## Uncharacterized protein (TGGT1_226980) in Toxoplasma gondii [A0A125YGS8]

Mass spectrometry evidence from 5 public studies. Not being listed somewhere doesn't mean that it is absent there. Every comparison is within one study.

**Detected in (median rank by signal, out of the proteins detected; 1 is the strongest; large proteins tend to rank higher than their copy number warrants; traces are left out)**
- tachyzoites; rank 930 of 4400 (3 studies, 760 to 1600)
- cultured cells; rank 980 of 2600 (1 study)

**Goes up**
- Toxoplasma gondii infection vs uninfected — cultured human cells — quantified only in infected (n=6)